**Cricetulus griseus Tnfsf9 Tumor necrosis factor (ligand) superfamily, member 9 [G3HCL3]**

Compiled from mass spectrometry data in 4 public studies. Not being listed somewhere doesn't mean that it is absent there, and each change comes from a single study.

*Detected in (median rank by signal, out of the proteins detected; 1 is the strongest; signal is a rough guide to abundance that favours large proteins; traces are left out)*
• CHO-K1 cells  #1100 of 5500 (1 study)
• CHO-K1GS cells  #2900 of 4700 (1 study)

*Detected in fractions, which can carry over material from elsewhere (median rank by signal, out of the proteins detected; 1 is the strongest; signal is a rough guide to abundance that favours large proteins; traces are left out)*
• CHO cells, culture medium  #320 of 1400 (1 study)

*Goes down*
• stationary phase (168 h) vs exponential growth phase (96 h), in non-antibody-producing CHO-K1GS cells grown in shake-flask culture: quantified only in Exponential (n=4)

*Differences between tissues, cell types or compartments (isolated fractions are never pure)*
• small extracellular vesicles vs soluble host cell protein, late death phase, in Cricetulus griseus CHO-K1 cells: quantified only in HCP late death (n=2)